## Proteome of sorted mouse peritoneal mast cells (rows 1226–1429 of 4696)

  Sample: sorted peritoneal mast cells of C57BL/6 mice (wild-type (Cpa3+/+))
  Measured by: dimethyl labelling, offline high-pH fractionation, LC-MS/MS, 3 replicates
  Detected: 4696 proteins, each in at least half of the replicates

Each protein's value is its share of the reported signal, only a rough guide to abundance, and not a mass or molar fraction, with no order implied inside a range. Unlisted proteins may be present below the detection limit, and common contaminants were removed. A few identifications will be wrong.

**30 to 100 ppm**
Abca9; Abcf1; Acp1; Acsf2; Adprh; Ago2; Ahcyl2; Ahsa1; Aimp1; Akr1c13; Aldh16a1; Aldh6a1; Apbb1ip; Arap1; Arl8b; Atg7; Atp2b1; Atp6v1h; Bank1; Bax; Bcat2; Bpnt1; Bub3; C1qbp; Cab39; Casp8; Cast; Cbx3; Ccdc9.
Ccdc93; Cisd2; Clec10a; Cmas; Cmtm7; Cnbp; Cnot1; Commd3; Comtd1; Cops2; Cops3; Cops5; Copz1; Cr1l; Csde1; Csnk2b; Ctps2; Cul1; Cul3; Cyb5r1; Cyp20a1; Cyria; Ddx23; Ddx46; Dglucy; Dkc1; Dnaja1; Dpysl3; Dstn.
Eif4a2; Eif4h; Enpp4; Epdr1; Eps15; Evl; Fkbp2; Fkbp3; Galnt1; Gbe1; Glg1; Glrx3; Glyr1; Golga2; Golga3; Gps1; Grhpr; Grk2; Gsdmd; Hbs1l; Heatr5b; Herc4; Hm13; Hnrnpa0; Iars2; Ik; Impdh2; Isyna1; Itpr1.
Lamtor2; Lcmt1; Lonp1; Lsm8; Luc7l2; Marcksl1; Mat2b; Mcemp1; Mgat1; Mindy1; Mki67; Mndal; Mtch2; Mtdh; Myh14; Myl11; Nasp; Ncf1; Ncf4; Nck1; Ncoa5; Ndufa13; Ndufa8; Ndufs2; Nfkb2; Nmral1; Nploc4; Nup155; Nup210.
Nutf2; Osbp; Ostf1; Papola; Pcca; Pccb; Pds5b; Phf3; Pld4; Pnkp; Pnp; Ppih; Ppil1; Ppp1cc; Ppp6r3; Prcp; Prkacb; Prpf40a; Prpf6; Prps1; Prpsap2; Prrc2c; Psat1; Psmb10; Psmd5; Psmd7; Psme3; Ptgs1; Ptpn11.
Ptpn2; Ptpn7; QNG1; Rab27a; Rab5b; Rabep2; Ranbp3; Rasa3; Rassf2; Raver1; Rin3; Rnf213; Rps27l; Rsu1; Rufy1; Sar1b; Sart3; Scamp2; Scly; Scp2; Scpep1; Sdsl; Sec13; Sec23a; Serpinb9; Sin3a; Sipa1; Skap2; Slc25a1.
Smarce1; Snx12; Snx9; Sp100; Spcs2; Sptb; Srsf4; Ssh2; Stag2; Stmn1; Stom; Sugt1; Tfg; Thrap3; Timm50; Tiprl; Tmed5; Tmem214; Tmem30a; Tnpo3; Tpd52l2; Tpm2; Tuba4a; Ubap2l; Ube2i; Upf1; Vbp1; Vsig4; Vti1b.
Znf622.